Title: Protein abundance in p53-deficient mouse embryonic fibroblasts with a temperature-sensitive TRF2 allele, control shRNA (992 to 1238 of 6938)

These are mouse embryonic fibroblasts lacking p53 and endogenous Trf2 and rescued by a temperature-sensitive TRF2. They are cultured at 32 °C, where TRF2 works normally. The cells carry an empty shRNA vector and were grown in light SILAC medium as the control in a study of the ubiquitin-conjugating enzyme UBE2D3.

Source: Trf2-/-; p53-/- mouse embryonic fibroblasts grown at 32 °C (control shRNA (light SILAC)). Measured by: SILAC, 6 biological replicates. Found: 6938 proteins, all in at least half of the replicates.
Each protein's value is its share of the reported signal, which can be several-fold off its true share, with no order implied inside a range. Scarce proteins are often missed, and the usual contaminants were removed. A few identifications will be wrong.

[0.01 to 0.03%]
• Aacs, Acetoacetyl-CoA synthetase [Q9D2R0]
• Abcd3, ATP-binding cassette sub-family D member 3 [P55096]
• Abracl, Costars family protein ABRACL [Q4KML4]
• Acad9, Complex I assembly factor ACAD9, mitochondrial [Q8JZN5]
• Acads, Short-chain specific acyl-CoA dehydrogenase, mitochondrial [Q07417]
• Acin1, Apoptotic chromatin condensation inducer in the nucleus [Q9JIX8]
• Aco1, Cytoplasmic aconitate hydratase [P28271]
• Acsf2, Medium-chain acyl-CoA ligase ACSF2, mitochondrial [Q8VCW8]
• Actl6a, Actin-like protein 6A [Q9Z2N8]
• Afdn, Afadin [Q9QZQ1]
• Ahsa1, Activator of 90 kDa heat shock protein ATPase homolog 1 [Q8BK64]
• Aip, AH receptor-interacting protein [O08915]
• Aldh1a1, Aldehyde dehydrogenase 1A1 [P24549]
• Anln, Anillin [Q8K298]
• Anp32e, Acidic leucine-rich nuclear phosphoprotein 32 family member E [P97822]
• Ap1g1, AP-1 complex subunit gamma-1 [P22892]
• Ap1m1, AP-1 complex subunit mu-1 [P35585]
• Ap3b1, AP-3 complex subunit beta-1 [Q9Z1T1]
• Ap3d1, AP-3 complex subunit delta-1 [O54774]
• Arf4, ADP-ribosylation factor 4 [P61750]
• Arf5, ADP-ribosylation factor 5 [P84084]
• Arl3, ADP-ribosylation factor-like protein 3 [Q9WUL7]
• Arpp19, cAMP-regulated phosphoprotein 19 [P56212]
• Asah1, Acid ceramidase [Q9WV54]
• Asph, Aspartyl/asparaginyl beta-hydroxylase [Q8BSY0]
• Atp13a1, Endoplasmic reticulum transmembrane helix translocase [Q9EPE9]
• Atp1b3, Sodium/potassium-transporting ATPase subunit beta-3 [P97370]
• Atp5f1d, ATP synthase F(1) complex subunit delta, mitochondrial [Q9D3D9]
• Atp5mf, ATP synthase F(0) complex subunit f, mitochondrial [P56135]
• Atp5mg, ATP synthase F(0) complex subunit g, mitochondrial [Q9CPQ8]
• Atp6v1e1, V-type proton ATPase subunit E 1 [P50518]
• Atrx, Transcriptional regulator ATRX [Q61687]
• Bag3, BAG family molecular chaperone regulator 3 [Q9JLV1]
• Bin1, Myc box-dependent-interacting protein 1 [O08539]
• Birc6, Dual E2 ubiquitin-conjugating enzyme/E3 ubiquitin-protein ligase BIRC6 [O88738]
• Blvrb, Flavin reductase (NADPH) [Q923D2]
• Bpnt1, 3'(2'),5'-bisphosphate nucleotidase 1 [A0A1B0GRV0]
• Brix1, Ribosome biogenesis protein BRX1 homolog [Q9DCA5]
• Btf3l4, Transcription factor BTF3 homolog 4 [Q9CQH7]
• Capn1, Calpain-1 catalytic subunit [O35350]
• Chchd3, MICOS complex subunit Mic19 [Q9CRB9]
• Chmp4b, Charged multivesicular body protein 4b [Q9D8B3]
• Cluh, Clustered mitochondria protein homolog [Q5SW19]
• Col6a1, Collagen alpha-1(VI) chain [Q04857]
• Cops6, COP9 signalosome complex subunit 6 [O88545]
• Coro1b, Coronin-1B [Q9WUM3]
• Cpne1, Copine-1 [Q8C166]
• Cpsf6, Cleavage and polyadenylation specificity factor subunit 6 [Q6NVF9]
• Csnk2a2, Casein kinase II subunit alpha' [O54833]
• Csrp1, Cysteine and glycine-rich protein 1 [P97315]
• Csrp2, Cysteine and glycine-rich protein 2 [P97314]
• Ctnnb1, Catenin beta-1 [Q02248]
• Cul3, Cullin-3 [Q9JLV5]
• Cul5, Cullin-5 [Q9D5V5]
• Cyrib, CYFIP-related Rac1 interactor B [Q921M7]
• Dazap1, DAZ-associated protein 1 [Q9JII5]
• Dcps, m7GpppX diphosphatase [Q9DAR7]
• Ddah1, N(G),N(G)-dimethylarginine dimethylaminohydrolase 1 [Q9CWS0]
• Ddx18, ATP-dependent RNA helicase DDX18 [Q8K363]
• Ddx42, ATP-dependent RNA helicase DDX42 [Q810A7]
• Dek, Protein DEK [Q7TNV0]
• Dhfr, Dihydrofolate reductase [P00375]
• Dis3, Exosome complex exonuclease RRP44 [Q9CSH3]
• Dnajc13, DnaJ heat shock protein family (Hsp40) member C13 [G3X922]
• Dnajc2, DnaJ homolog subfamily C member 2 [P54103]
• Drg1, Developmentally-regulated GTP-binding protein 1 [P32233]
• Drg2, Developmentally-regulated GTP-binding protein 2 [Q9QXB9]
• Ebna1bp2, Probable rRNA-processing protein EBP2 [Q9D903]
• Echs1, Enoyl-CoA hydratase, mitochondrial [Q8BH95]
• Eif3k, Eukaryotic translation initiation factor 3 subunit K [Q9DBZ5]
• Eif4ebp1, Eukaryotic translation initiation factor 4E-binding protein 1 [Q60876]
• Eif5, Eukaryotic translation initiation factor 5 [P59325]
• Elac2, Zinc phosphodiesterase ELAC protein 2 [Q80Y81]
• Elp1, Elongator complex protein 1 [Q7TT37]
• Emd, Emerin [O08579]
• Eps8, Epidermal growth factor receptor kinase substrate 8 [Q08509]
• Erlin2, Erlin-2 [Q8BFZ9]
• Erp29, Endoplasmic reticulum resident protein 29 [P57759]
• Esyt1, Extended synaptotagmin-1 [Q3U7R1]
• Ewsr1, RNA-binding protein EWS [Q61545]
• Farp1, FERM, ARHGEF and pleckstrin domain-containing protein 1 [F8VPU2]
• Farsa, Phenylalanine--tRNA ligase alpha subunit [Q8C0C7]
• Fkbp1a, Peptidyl-prolyl cis-trans isomerase FKBP1A [P26883]
• Ftsj3, pre-rRNA 2'-O-ribose RNA methyltransferase FTSJ3 [Q9DBE9]
• G3bp2, Ras GTPase-activating protein-binding protein 2 [P97379]
• Gaa, Lysosomal alpha-glucosidase [P70699]
• Gapvd1, GTPase-activating protein and VPS9 domain-containing protein 1 [Q6PAR5]
• Gfus, GDP-L-fucose synthase [P23591]
• Gnl3, Guanine nucleotide-binding protein-like 3 [Q8CI11]
• Gns, N-acetylglucosamine-6-sulfatase [Q8BFR4]
• Golgb1, Golgin B1 [E9QAH1]
• Gorasp2, Golgi reassembly-stacking protein 2 [Q99JX3]
• Grn, Progranulin [P28798]
• Gsta4, Glutathione S-transferase A4 [P24472]
• Gstm5, Glutathione S-transferase Mu 5 [P48774]
• Hadh, Hydroxyacyl-coenzyme A dehydrogenase, mitochondrial [Q61425]
• Hdac2, Histone deacetylase 2 [P70288]
• Hnrnph2, Heterogeneous nuclear ribonucleoprotein H2 [P70333]
• Iars2, Isoleucine--tRNA ligase, mitochondrial [Q8BIJ6]
• Itga3, Integrin alpha-3 [Q62470]
• Itgav, Integrin alpha-V [P43406]
• Jpt1, Jupiter microtubule associated homolog 1 [P97825]
• Jpt2, Jupiter microtubule associated homolog 2 [Q6PGH2]
• Kif2a, Kinesin-like protein KIF2A [P28740]
• Lamb1, Laminin subunit beta-1 [P02469]
• Lbr, Delta(14)-sterol reductase LBR [Q3U9G9]
• Ldhb, L-lactate dehydrogenase B chain [P16125]
• Letm1, Mitochondrial proton/calcium exchanger protein [Q9Z2I0]
• Lig1, DNA ligase [Q3U4X8]
• Lpp, Lipoma-preferred partner homolog [Q8BFW7]
• Luc7l3, Luc7-like protein 3 [Q5SUF2]
• Ly75, Lymphocyte antigen 75 [Q60767]
• Mad2l1, Mitotic spindle assembly checkpoint protein MAD2A [Q9Z1B5]
• Magoh/Magohb, Protein mago nashi homolog [P61327]
• Map1s, Microtubule-associated protein 1S [Q8C052]
• Map2k2, Dual specificity mitogen-activated protein kinase kinase 2 [Q63932]
• Mapk3, Mitogen-activated protein kinase 3 [Q63844]
• Mat2b, Methionine adenosyltransferase 2 subunit beta [Q99LB6]
• Mdn1, Midasin [A2ANY6]
• Me2, NAD-dependent malic enzyme, mitochondrial [Q99KE1]
• Mki67, Proliferation marker protein Ki-67 [E9PVX6]
• Mrc2, C-type mannose receptor 2 [Q64449]
• Mri1, Methylthioribose-1-phosphate isomerase [Q9CQT1]
• Mrpl12, Large ribosomal subunit protein bL12m [Q9DB15]
• Msh2, DNA mismatch repair protein Msh2 [P43247]
• Mtch2, Mitochondrial carrier homolog 2 [Q791V5]
• Mthfd2, Bifunctional methylenetetrahydrofolate dehydrogenase/cyclohydrolase, mitochondrial [P18155]
• Mtrex, Exosome RNA helicase MTR4 [Q9CZU3]
• Myef2, Myelin expression factor 2 [Q8C854]
• Myh14, Myosin-14 [Q6URW6]
• Naa50, N-alpha-acetyltransferase 50 [Q6PGB6]
• Nat10, RNA cytidine acetyltransferase [Q8K224]
• Ncbp1, Nuclear cap-binding protein subunit 1 [Q3UYV9]
• Ndufa4, Cytochrome c oxidase subunit NDUFA4 [Q62425]
• Nln, Neurolysin, mitochondrial [Q91YP2]
• Nmt2, Glycylpeptide N-tetradecanoyltransferase 2 [O70311]
• Nploc4, Nuclear protein localization protein 4 homolog [P60670]
• Nt5c, 5'(3')-deoxyribonucleotidase, cytosolic type [Q9JM14]
• Nt5c2, Cytosolic purine 5'-nucleotidase [Q3V1L4]
• Nup133, Nuclear pore complex protein Nup133 [Q8R0G9]
• Nup214, Nuclear pore complex protein Nup214 [Q80U93]
• Ogt, UDP-N-acetylglucosamine--peptide N-acetylglucosaminyltransferase 110 kDa subunit [Q8CGY8]
• P10404, MLV-related proviral Env polyprotein
• Pabpc4, Polyadenylate-binding protein [A3KFU5]
• Pabpn1, Polyadenylate-binding protein 2 [Q8CCS6]
• Pafah1b2, Platelet-activating factor acetylhydrolase IB subunit alpha2 [Q61206]
• Pcmt1, Protein-L-isoaspartate(D-aspartate) O-methyltransferase [P23506]
• Pdcd6, Programmed cell death protein 6 [P12815]
• Pdgfrb, Platelet-derived growth factor receptor beta [P05622]
• Pds5a, Sister chromatid cohesion protein PDS5 homolog A [Q6A026]
• Pes1, Pescadillo homolog [Q9EQ61]
• Pfdn1, Prefoldin subunit 1 [Q9CWM4]
• Pfdn2, Prefoldin subunit 2 [O70591]
• Pfdn5, Prefoldin subunit 5 [Q9WU28]
• Pgm2, Phosphopentomutase [Q7TSV4]
• Picalm, Phosphatidylinositol-binding clathrin assembly protein [Q7M6Y3]
• Plod1, Procollagen-lysine,2-oxoglutarate 5-dioxygenase 1 [Q9R0E2]
• Plod3, Multifunctional procollagen lysine hydroxylase and glycosyltransferase LH3 [Q9R0E1]
• Plxnb2, Plexin-B2 [B2RXS4]
• Pmpca, Mitochondrial-processing peptidase subunit alpha [Q9DC61]
• Pmpcb, Mitochondrial-processing peptidase subunit beta [Q9CXT8]
• Pnpt1, Polyribonucleotide nucleotidyltransferase 1, mitochondrial [Q8K1R3]
• Polr2a, DNA-directed RNA polymerase II subunit RPB1 [P08775]
• Polr2b, DNA-directed RNA polymerase II subunit RPB2 [Q8CFI7]
• Pop1, Processing of precursor 1, ribonuclease P/MRP family, (S. cerevisiae) [Q9D4G5]
• Ppp1cb, Serine/threonine-protein phosphatase PP1-beta catalytic subunit [P62141]
• Prpf40a, Pre-mRNA-processing factor 40 homolog A [Q9R1C7]
• Prpf6, Pre-mRNA-processing factor 6 [Q91YR7]
• Psma2, Proteasome subunit alpha type-2 [P49722]
• Psmb6, Proteasome subunit beta type-6 [Q60692]
• Psmd9, 26S proteasome non-ATPase regulatory subunit 9 [Q9CR00]
• Psme3, Proteasome activator complex subunit 3 [P61290]
• Ptgr1, Prostaglandin reductase 1 [Q91YR9]
• Ptpn11, Tyrosine-protein phosphatase non-receptor type 11 [P35235]
• Ptrh2, Peptidyl-tRNA hydrolase 2, mitochondrial [Q8R2Y8]
• Pum3, Pumilio homolog 3 [Q8BKS9]
• Qdpr, Dihydropteridine reductase [Q8BVI4]
• Rai14, Ankycorbin [Q9EP71]
• Ranbp3, Ran-binding protein 3 [Q9CT10]
• Rbm14, RNA-binding protein 14 [Q8C2Q3]
• Rbm28, RNA-binding protein 28 [Q8CGC6]
• Rcn2, Reticulocalbin-2 [Q8BP92]
• Rcn3, Reticulocalbin-3 [Q8BH97]
• Reep5, Receptor expression-enhancing protein [G3X8R0]
• Rnmt, mRNA cap guanine-N(7) methyltransferase [Q9D0L8]
• Rpa1, Replication protein A 70 kDa DNA-binding subunit [Q8VEE4]
• Rrm1, Ribonucleoside-diphosphate reductase large subunit [P07742]
• Rrs1, Ribosome biogenesis regulatory protein homolog [Q9CYH6]
• Rsu1, Ras suppressor protein 1 [Q01730]
• Rtn3, Reticulon-3 [Q9ES97]
• Sbds, Ribosome maturation protein SBDS [P70122]
• Scfd1, Sec1 family domain-containing protein 1 [Q8BRF7]
• Sec22b, Vesicle-trafficking protein SEC22b [O08547]
• Sec24d, SEC24 homolog D, COPII coat complex component [Q6NXL1]
• Sec61a1, Protein transport protein Sec61 subunit alpha isoform 1 [P61620]
• Sec61b, Protein transport protein Sec61 subunit beta [Q9CQS8]
• Sec63, Translocation protein SEC63 homolog [Q8VHE0]
• Sfxn3, Sideroflexin-3 [Q91V61]
• Sh3gl1, Endophilin-A2 [Q62419]
• Slc12a2, Solute carrier family 12 member 2 [P55012]
• Slc25a11, Mitochondrial 2-oxoglutarate/malate carrier protein [Q9CR62]
• Slc25a13, Electrogenic aspartate/glutamate antiporter SLC25A13, mitochondrial [Q9QXX4]
• Smarcc2, SWI/SNF complex subunit SMARCC2 [Q6PDG5]
• Smchd1, Structural maintenance of chromosomes flexible hinge domain-containing protein 1 [Q6P5D8]
• Smu1, WD40 repeat-containing protein SMU1 [Q3UKJ7]
• Snrnp40, U5 small nuclear ribonucleoprotein 40 kDa protein [Q6PE01]
• Snrpb2, U2 small nuclear ribonucleoprotein B'' [Q9CQI7]
• Snw1, SNW domain-containing protein 1 [Q9CSN1]
• Snx9, Sorting nexin-9 [Q91VH2]
• Son, Protein SON [Q9QX47]
• Spag9, C-Jun-amino-terminal kinase-interacting protein 4 [Q58A65]
• Sparc, SPARC [P07214]
• Sqstm1, Sequestosome-1 [Q64337]
• Srcap, Snf2-related CREBBP activator protein [A0A087WNL7]
• Srpra, Signal recognition particle receptor subunit alpha [Q9DBG7]
• Ssr4, Translocon-associated protein subunit delta [Q62186]
• Stk24, Serine/threonine-protein kinase 24 [Q99KH8]
• Stx12, Syntaxin-12 [Q9ER00]
• Suclg2, Succinate--CoA ligase [GDP-forming] subunit beta, mitochondrial [Q9Z2I8]
• Sun2, SUN domain-containing protein 2 [Q8BJS4]
• Supt5h, Transcription elongation factor SPT5 [O55201]
• Syap1, Synapse-associated protein 1 [Q9D5V6]
• Tbl3, Transducin beta-like protein 3 [Q8C4J7]
• Tes, Testin [Q921W7]
• Tfg, TFG protein [Q9Z1A1]
• Timm44, Mitochondrial import inner membrane translocase subunit TIM44 [O35857]
• Timm50, Mitochondrial import inner membrane translocase subunit TIM50 [Q9D880]
• Tjp1, Tight junction protein 1 [P39447]
• Tnpo3, Transportin-3 [Q6P2B1]
• Tomm40, Mitochondrial import receptor subunit TOM40 homolog [Q9QYA2]
• Tra2b, Transformer-2 protein homolog beta [P62996]
• Trnt1, CCA tRNA nucleotidyltransferase 1, mitochondrial [Q8K1J6]
• Tsr1, Pre-rRNA-processing protein TSR1 homolog [Q5SWD9]
• U2surp, U2 snRNP-associated SURP motif-containing protein [Q6NV83]
• Ube2k, Ubiquitin-conjugating enzyme E2 K [P61087]
• Ubtf, Nucleolar transcription factor 1 [P25976]
• Ubxn1, UBX domain-containing protein 1 [Q922Y1]
• Uchl1, Ubiquitin carboxyl-terminal hydrolase isozyme L1 [Q9R0P9]
• Uchl3/Uchl4, Ubiquitin carboxyl-terminal hydrolase isozyme L3 [Q9JKB1]
• Ufm1, Ubiquitin-fold modifier 1 [P61961]
• Vapb, Vesicle-associated membrane protein-associated protein B [Q9QY76]
• Vps29, Vacuolar protein sorting-associated protein 29 [Q9QZ88]
• Vta1, Vacuolar protein sorting-associated protein VTA1 homolog [Q9CR26]
• Vwa5a, von Willebrand factor A domain-containing protein 5A [Q99KC8]
• Wdr12, Ribosome biogenesis protein WDR12 [Q9JJA4]
• Wdr36, WD repeat domain 36 [Q3TAQ9]
• Xpot, Exportin-T [Q9CRT8]